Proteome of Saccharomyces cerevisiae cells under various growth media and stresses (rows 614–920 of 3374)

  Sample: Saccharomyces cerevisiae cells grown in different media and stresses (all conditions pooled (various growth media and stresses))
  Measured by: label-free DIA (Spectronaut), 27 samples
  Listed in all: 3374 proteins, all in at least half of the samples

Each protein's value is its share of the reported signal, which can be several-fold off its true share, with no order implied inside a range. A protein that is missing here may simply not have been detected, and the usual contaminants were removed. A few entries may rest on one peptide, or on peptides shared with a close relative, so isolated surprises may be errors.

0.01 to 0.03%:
ARS-binding factor 2, mitochondrial (ABF2) [Q02486]; Homocitrate dehydratase, mitochondrial (ACO2) [P39533]; Acyl carrier protein, mitochondrial (ACP1) [P32463]; Acetyl-coenzyme A synthetase 1 (ACS1) [Q01574]; Phosphoribosylaminoimidazole carboxylase (ADE2) [P21264]; Amidophosphoribosyltransferase (ADE4) [P04046]; NADP-dependent alcohol dehydrogenase 6 (ADH6) [Q04894]; Mitochondrial inner membrane m-AAA protease component YTA10 (AFG3) [P39925]; Hsp90 co-chaperone AHA1 (AHA1) [Q12449]; Altered inheritance rate of mitochondria protein 29 (AIM29) [P36154]; Potassium-activated aldehyde dehydrogenase, mitochondrial (ALD4) [P46367]; D-arabinono-1,4-lactone oxidase (ALO1) [P54783]; Vacuolar aminopeptidase 1 (APE1) [P14904]; AP-1 complex subunit mu-1-I (APM1) [Q00776]; D-arabinose dehydrogenase [NAD(P)+] heavy chain (ARA1) [P38115].
Actin-related protein 2/3 complex subunit 3 (ARC18) [Q05933]; Actin-related protein 2/3 complex subunit 1 (ARC40) [P38328]; Sterol O-acyltransferase 2 (ARE2) [P53629]; Argininosuccinate synthase (ARG1) [P22768]; NADPH-dependent aldehyde reductase ARI1 (ARI1) [P53111]; Pentafunctional AROM polypeptide (ARO1) [P08566]; Actin-related protein 2 (ARP2) [P32381]; Actin-related protein 5 (ARP5) [P53946]; Probable metalloprotease ARX1 (ARX1) [Q03862]; L-asparaginase 1 (ASP1) [P38986]; ATP synthase subunit g, mitochondrial (ATP20) [Q12233]; ATP synthase subunit 5, mitochondrial (ATP5) [P09457]; Myosin tail region-interacting protein MTI1 (BBC1) [P47068]; cAMP-dependent protein kinase regulatory subunit (BCY1) [P07278]; Nicotinate-nucleotide pyrophosphorylase [carboxylating] (BNA6) [P43619].
Ribosome biogenesis protein BRX1 (BRX1) [Q08235]; Inhibitory regulator protein BUD2/CLA2 (BUD2) [P33314]; Negative cofactor 2 complex subunit alpha (BUR6) [P40096]; Nuclear cap-binding protein subunit 2 (CBC2) [Q08920]; Cytochrome B pre-mRNA-processing protein 1 (CBP1) [P07252]; NADH-cytochrome b5 reductase 1 (CBR1) [P38626]; Superoxide dismutase 1 copper chaperone (CCS1) [P40202]; T-complex protein 1 subunit epsilon (CCT5) [P40413]; Cyclin-dependent kinase 1 (CDC28) [P00546]; Clathrin light chain (CLC1) [P17891]; Protein CMS1 (CMS1) [Q07897]; Cytochrome c oxidase subunit 9, mitochondrial (COX9) [P07255]; Cholinephosphotransferase 1 (CPT1) [P17898]; Congo red hypersensitive protein 1 (CRH1) [P53301]; Exportin-1 (CRM1) [P30822].
Coronin-like protein (CRN1) [Q06440]; Cruciform DNA-recognizing protein 1 (CRP1) [P38845]; Secreted protein CSS1 (CSS1) [P40442]; Cold tolerance protein 1 (CTO1) [P25616]; Copper transport protein CTR1 (CTR1) [P49573]; Copper metallothionein 1-1 (CUP1-1/CUP1-2) [P0CX80]; DASH complex subunit DAM1 (DAM1) [P53267]; ATP-dependent RNA helicase DBP3 (DBP3) [P20447]; ATP-dependent RNA helicase DBP5 (DBP5) [P20449]; Inactive diphosphatase DCS2 (DCS2) [Q12123]; Stress protein DDR48 (DDR48) [P18899]; DnaJ-like protein 1 (DJP1) [P40564]; Diphthine methyl ester synthase (DPH5) [P32469]; Sphingosine-1-phosphate lyase (DPL1) [Q05567]; Protein-lysine N-methyltransferase EFM3 (EFM3) [P47163].
Elongator complex protein 6 (ELP6) [Q04868]; Putative glucokinase-2 (EMI2) [Q04409]; Endosomal protein P24B (EMP24) [P32803]; Sodium/potassium exporting P-type ATPase 2 (ENA2) [Q01896]; Squalene epoxidase ERG1 (ERG1) [P32476]; Lanosterol 14-alpha demethylase CYP51 (ERG11) [P10614]; Sterol-4-alpha-carboxylate 3-dehydrogenase ERG26, decarboxylating (ERG26) [P53199]; 3-keto-steroid reductase ERG27 (ERG27) [Q12452]; Delta(7)-sterol 5(6)-desaturase ERG3 (ERG3) [P32353]; Squalene synthase ERG9 (ERG9) [P29704]; Protein ERP1 (ERP1) [Q05359]; Endoplasmic reticulum vesicle protein 25 (ERV25) [P54837]; Enoyl-[acyl-carrier-protein] reductase, mitochondrial (ETR1) [P38071]; Exocyst complex component EXO70 (EXO70) [P19658]; Long-chain-fatty-acid--CoA ligase 1 (FAA1) [P30624].
Long-chain-fatty-acid--CoA ligase 4 (FAA4) [P47912]; Protein FAF1 (FAF1) [P40546]; Iron transport multicopper oxidase FET3 (FET3) [P38993]; GTP cyclohydrolase 1 (FOL2) [P51601]; Peroxisomal hydratase-dehydrogenase-epimerase (FOX2) [Q02207]; FK506-binding protein 4 (FPR4) [Q06205]; Ferric/cupric reductase transmembrane component 1 (FRE1) [P32791]; Family of serine hydrolases 1 (FSH1) [P38777]; Serine/arginine (SR)-type shuttling mRNA binding protein GBP2 (GBP2) [P25555]; Translation initiation factor eIF2B subunit epsilon (GCD6) [P32501]; Protein GCN20 (GCN20) [P43535]; ADP-ribosylation factor GTPase-activating protein GCS1 (GCS1) [P35197]; Aminomethyltransferase, mitochondrial (GCV1) [P48015]; Guanosine-diphosphatase (GDA1) [P32621]; Rab GDP-dissociation inhibitor (GDI1) [P39958].
Zinc finger protein GIS2 (GIS2) [P53849]; Hydroxyacylglutathione hydrolase, cytoplasmic isozyme (GLO2) [Q05584]; ADP-ribosylation factor GTPase-activating protein GLO3 (GLO3) [P38682]; Glutathione reductase (GLR1) [P41921]; Glycerol-3-phosphate dehydrogenase [NAD(+)] 2, mitochondrial (GPD2) [P41911]; Glycerol-1-phosphate phosphohydrolase 2 (GPP2) [P40106]; Glutaredoxin-1 (GRX1) [P25373]; Glucose-signaling factor 2 (GSF2) [Q04697]; ATP-dependent RNA helicase HAS1 (HAS1) [Q03532]; Elongation factor 3B (HEF3) [P53978]; Heterogeneous nuclear rnp K-like protein 2 (HEK2) [P38199]; Adenosine 5'-monophosphoramidase HNT1 (HNT1) [Q04344]; Aspartokinase (HOM3) [P10869]; Low-affinity glucose transporter HXT1 (HXT1) [P32465]; Low-affinity glucose transporter HXT3 (HXT3) [P32466].
Glutathione peroxidase-like peroxiredoxin HYR1 (HYR1) [P40581]; Very-long-chain 3-oxoacyl-CoA reductase (IFA38) [P38286]; Threonine dehydratase, mitochondrial (ILV1) [P00927]; Inhibitory regulator protein IRA2 (IRA2) [P19158]; Protein ISD11 (ISD11) [Q6Q560]; Increased sodium tolerance protein 2 (IST2) [P38250]; 2-oxoglutarate dehydrogenase, mitochondrial (KGD1) [P20967]; Dihydrolipoyllysine-residue succinyltransferase component of 2-oxoglutarate dehydrogenase complex, mitochondrial (KGD2) [P19262]; RNA cytidine acetyltransferase (KRE33) [P53914]; PX domain-containing protein LEC1 (LEC1) [Q06839]; La protein homolog (LHP1) [P33399]; 60S ribosomal subunit assembly/export protein LOC1 (LOC1) [P43586]; LAS seventeen-binding protein 3 (LSB3) [P43603]; Succinate--CoA ligase [ADP-forming] subunit alpha, mitochondrial (LSC1) [P53598]; LSM complex subunit LSM5 (LSM5) [P40089].
LSM complex subunit LSM6 (LSM6) [Q06406]; Homocitrate synthase, mitochondrial (LYS21) [Q12122]; NAD-dependent malic enzyme, mitochondrial (MAE1) [P36013]; Metacaspase-1 (MCA1) [Q08601]; Protein kinase MCK1 (MCK1) [P21965]; Malate dehydrogenase, peroxisomal (MDH3) [P32419]; DNA repair/transcription protein MET18/MMS19 (MET18) [P40469]; S-methyl-5'-thioadenosine phosphorylase (MEU1) [Q07938]; RNA-binding protein MIP6 (MIP6) [P38760]; C-1-tetrahydrofolate synthase, mitochondrial (MIS1) [P09440]; Mitochondrial intermembrane space cysteine motif-containing protein MIX17 (MIX17) [Q03667]; Aspartic proteinase MKC7 (MKC7) [P53379]; Protein MLP1 (MLP1) [Q02455]; Ubiquitin-conjugating enzyme variant MMS2 (MMS2) [P53152]; Small ribosomal subunit protein uS15m (MRPS28) [P21771].
Ribosome assembly factor MRT4 (MRT4) [P33201]; Myosin-2 (MYO2) [P19524]; Nucleosome assembly protein (NAP1) [P25293]; N-terminal acetyltransferase A complex subunit NAT1 (NAT1) [P12945]; Multisite-specific tRNA:(cytosine-C(5))-methyltransferase (NCL1) [P38205]; NPC intracellular sterol transporter 1-related protein 1 (NCR1) [Q12200]; Nucleoporin NDC1 (NDC1) [P32500]; External NADH-ubiquinone oxidoreductase 1, mitochondrial (NDE1) [P40215]; Non-histone chromosomal protein 6B (NHP6B) [P11633]; 60S ribosome subunit biogenesis protein NIP7 (NIP7) [Q08962]; Nicotinamide/nicotinic acid mononucleotide adenylyltransferase 1 (NMA1) [Q06178]; Nucleolar complex protein 2 (NOC2) [P39744]; Nucleolar complex protein 4 (NOC4) [Q06512]; H/ACA ribonucleoprotein complex subunit NOP10 (NOP10) [Q6Q547]; Nucleolar protein 13 (NOP13) [P53883].
25S rRNA (cytosine(2870)-C(5))-methyltransferase (NOP2) [P40991]; Nucleolar protein 6 (NOP6) [Q07623]; Pescadillo homolog (NOP7) [P53261]; Phosphatidylglycerol/phosphatidylinositol transfer protein (NPC2) [Q12408]; Nuclear GTP-binding protein NUG1 (NUG1) [P40010]; Oligopeptide transporter 1 (OPT1) [P40897]; Origin recognition complex subunit 3 (ORC3) [P54790]; Protein ORM1 (ORM1) [P53224]; Oxysterol-binding protein homolog 7 (OSH7) [P38755]; Pyruvate decarboxylase isozyme 2 (PDC5) [P16467]; ATP-dependent permease PDR15 (PDR15) [Q04182]; Phosphoglucomutase 1 (PGM1) [P33401]; Prohibitin-1 (PHB1) [P40961]; Prohibitin-2 (PHB2) [P50085]; Inorganic phosphate transporter PHO84 (PHO84) [P25297].
Cell wall mannoprotein PIR1 (PIR1) [Q03178]; Dolichyl-phosphate-mannose--protein mannosyltransferase 1 (PMT1) [P33775]; Proliferating cell nuclear antigen (POL30) [P15873]; Cerevisin (PRB1) [P09232]; Carboxypeptidase Y (PRC1) [P00729]; Proteasome subunit beta type-4 (PRE1) [P22141]; Proteasome subunit alpha type-6 (PRE5) [P40302]; Proteasome subunit alpha type-2 (PRE8) [P23639]; U1 small nuclear ribonucleoprotein component PRP42 (PRP42) [Q03776]; Ribose-phosphate pyrophosphokinase 1 (PRS1) [P32895]; Cell wall protein PRY3 (PRY3) [P47033]; Serine/threonine-protein kinase PSK1 (PSK1) [P31374]; Protein phosphatase 2C homolog 3 (PTC3) [P34221]; Peptide transporter PTR2 (PTR2) [P32901]; Proteasome subunit beta type-2 (PUP1) [P25043].
Proteasome subunit alpha type-5 (PUP2) [P32379]; Periodic tryptophan protein 1 (PWP1) [P21304]; Pyruvate carboxylase 1 (PYC1) [P11154]; Cytochrome b-c1 complex subunit 2, mitochondrial (QCR2) [P07257]; UDP-N-acetylglucosamine pyrophosphorylase (QRI1) [P43123]; DNA repair protein RAD51 (RAD51) [P25454]; Ras-like protein 2 (RAS2) [P01120]; Ribosome-interacting GTPase 1 (RBG1) [P39729]; Regulation of enolase protein 1 (REE1) [P40893]; Replication factor C subunit 2 (RFC2) [P40348]; 6,7-dimethyl-8-ribityllumazine synthase (RIB4) [P50861]; Ribose-5-phosphate isomerase (RKI1) [Q12189]; Ribosome biogenesis protein RLP7 (RLP7) [P40693]; [PIN+] prion protein RNQ1 (RNQ1) [P25367]; Ribonucleoside-diphosphate reductase large chain 1 (RNR1) [P21524].
DNA-directed RNA polymerase I subunit RPA135 (RPA135) [P22138]; DNA-directed RNA polymerase I subunit RPA190 (RPA190) [P10964]; DNA-directed RNA polymerase I subunit RPA34 (RPA34) [P47006]; DNA-directed RNA polymerase I subunit RPA49 (RPA49) [Q01080]; DNA-directed RNA polymerase II subunit RPB2 (RPB2) [P08518]; DNA-directed RNA polymerases I, II, and III subunit RPABC3 (RPB8) [P20436]; DNA-directed RNA polymerases I and III subunit RPAC1 (RPC40) [P07703]; Ribulose-phosphate 3-epimerase (RPE1) [P46969]; 26S proteasome regulatory subunit RPN10 (RPN10) [P38886]; Ubiquitin carboxyl-terminal hydrolase RPN11 (RPN11) [P43588]; 26S proteasome regulatory subunit RPN12 (RPN12) [P32496]; 26S proteasome regulatory subunit RPN3 (RPN3) [P40016]; 26S proteasome regulatory subunit RPN6 (RPN6) [Q12377]; 26S proteasome regulatory subunit RPN9 (RPN9) [Q04062]; DNA-directed RNA polymerase II subunit RPB1 (RPO21) [P04050].
26S proteasome regulatory subunit 6B homolog (RPT3) [P33298]; Ribosomal RNA-processing protein 12 (RRP12) [Q12754]; ATP-dependent rRNA helicase RRP3 (RRP3) [P38712]; Regulator of ribosome biosynthesis (RRS1) [Q08746]; Ribosome assembly protein 4 (RSA4) [P25382]; RuvB-like protein 1 (RVB1) [Q03940]; Homocysteine S-methyltransferase 2 (SAM4) [Q08985]; Protein transport protein SBH1 (SBH1) [P52870]; Protein transport protein SBH2 (SBH2) [P52871]; Protein SCD6 (SCD6) [P45978]; Proteasome subunit alpha type-1 (SCL1) [P21243]; Protein SCO1, mitochondrial (SCO1) [P23833]; Vesicular-fusion protein SEC18 (SEC18) [P18759]; Coatomer subunit gamma (SEC21) [P32074]; Protein transport protein SEC24 (SEC24) [P40482].
Coatomer subunit beta (SEC26) [P41810]; Phosphatidylinositol transfer protein SFH5 (SFH5) [P47008]; Protein arginine N-methyltransferase SFM1 (SFM1) [Q12314]; UBX domain-containing protein 1 (SHP1) [P34223]; Protein SIA1 (SIA1) [Q12212]; Suppressor of kinetochore protein 1 (SKP1) [P52286]; 1-acyl-sn-glycerol-3-phosphate acyltransferase (SLC1) [P33333]; Synaptobrevin homolog 2 (SNC2) [P33328]; Pyridoxal 5'-phosphate synthase subunit SNZ1 (SNZ1) [Q03148]; Superoxide dismutase [Mn], mitochondrial (SOD2) [P00447]; 6-phosphogluconolactonase 3 (SOL3) [P38858]; Signal peptidase complex subunit 1 (SPC1) [P46965]; Transcription elongation factor SPT5 (SPT5) [P27692]; Importin subunit alpha (SRP1) [Q02821]; Suppressor protein SRP40 (SRP40) [P32583].
Signal recognition particle subunit SRP54 (SRP54) [P20424]; Sec sixty-one protein homolog (SSH1) [P38353]; Protein SSO1 (SSO1) [P32867]; CAAX prenyl protease 1 (STE24) [P47154]; Ceramide-binding protein SVF1 (SVF1) [Q05515]; Dolichyl-diphosphooligosaccharide--protein glycosyltransferase subunit SWP1 (SWP1) [Q02795]; SAGA complex/transcription factor TFIID complex subunit TAF6 (TAF6) [P53040]; Mitochondrial import inner membrane translocase subunit TIM10 (TIM10) [P87108]; Mitochondrial import inner membrane translocase subunit TIM8 (TIM8) [P57744]; Translation machinery-associated protein 20 (TMA20) [P89886]; Translation machinery-associated protein 22 (TMA22) [P47089]; Translation machinery-associated protein 64 (TMA64) [Q04600]; Transcription initiation factor IIA large subunit (TOA1) [P32773]; Probable circularly permuted 1,3-beta-glucanase YJL171C (TOH1) [P46992]; Mitochondrial import receptor subunit TOM20 (TOM20) [P35180].
Mitochondrial import receptor subunit TOM22 (TOM22) [P49334]; Mitochondrial import receptor subunit TOM5 (TOM5) [P80967]; Mitochondrial import receptor subunit TOM70 (TOM70) [P07213]; Tropomyosin-2 (TPM2) [P40414]; Low-affinity potassium transport protein (TRK2) [P28584]; tRNA (guanine(26)-N(2))-dimethyltransferase, mitochondrial (TRM1) [P15565]; tRNA (guanine(10)-N(2))-methyltransferase (TRM11) [Q12463]; tRNA (cytidine(32)/guanosine(34)-2'-O)-methyltransferase (TRM7) [P38238]; tRNA (guanine-N(7)-)-methyltransferase (TRM8) [Q12009]; Multifunctional tryptophan biosynthesis protein (TRP3) [P00937]; General transcriptional corepressor TUP1 (TUP1) [P16649]; Ubiquitin-conjugating enzyme E2 1 (UBC1) [P21734]; UBX domain-containing protein 5 (UBX5) [Q06682]; Uridylate kinase (URA6) [P15700]; CTP synthase 1 (URA7) [P28274].
Congo red hypersensitive protein 2 (UTR2) [P32623]; V-type proton ATPase subunit c (VMA3) [P25515]; V-type proton ATPase subunit F (VMA7) [P39111]; Vacuolar protein sorting-associated protein 21 (VPS21) [P36017]; GDP-mannose transporter 1 (VRG4) [P40107]; Vacuolar protein sorting-associated protein VTA1 (VTA1) [Q06263]; Dolichyl-diphosphooligosaccharide--protein glycosyltransferase subunit WBP1 (WBP1) [P33767]; 5'-3' exoribonuclease 1 (XRN1) [P22147]; Ankyrin repeat-containing protein YAR1 (YAR1) [P46683]; YAP1-binding protein 2 (YBP2) [P53169]; MYG1 protein YER156C (YER156C) [P40093]; Endoplasmic reticulum transmembrane protein 1 (YET1) [P35723]; Eukaryotic translation initiation factor 2A (YGR054W) [P53235]; Prenylated Rab acceptor 1 (YIP3) [P53633]; Uncharacterized oxidoreductase YIR035C (YIR035C) [P40579].
S-formylglutathione hydrolase (YJL068C) [P40363]; Cell membrane protein YLR413W (YLR413W) [Q06689]; Uncharacterized protein YML108W (YML108W) [Q03759]; Glucose-6-phosphate 1-epimerase (YMR099C) [Q03161]; Uncharacterized protein YNL011C (YNL011C) [P53980]; Uncharacterized protein YNL134C (YNL134C) [P53912]; UPF0674 endoplasmic reticulum membrane protein YNR021W (YNR021W) [P53723]; Uncharacterized ABC transporter ATP-binding protein/permease YOL075C (YOL075C) [Q08234]; GTP-binding protein YPT10 (YPT10) [P38146]; GTP-binding protein YPT52 (YPT52) [P36018]; Ran-specific GTPase-activating protein 1 (YRB1) [P41920]; Zinc finger transcription factor YRR1 (YRR1) [Q12172]; Ribosome biogenesis protein YTM1 (YTM1) [Q12024]; Zinc finger chaperone ZPR1 (ZPR1) [P53303]; Glucose-6-phosphate 1-dehydrogenase (ZWF1) [P11412].

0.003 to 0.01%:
Argininosuccinate lyase (ARG4) [P04076]; Class E vacuolar protein-sorting machinery protein HSE1 (HSE1) [P38753]; Peptide methionine sulfoxide reductase (MXR1) [P40029]; 26S proteasome regulatory subunit RPN13 (RPN13) [O13563]; RuvB-like protein 2 (RVB2) [Q12464]; Coatomer subunit epsilon (SEC28) [P40509]; Ribosome assembly protein SQT1 (SQT1) [P35184].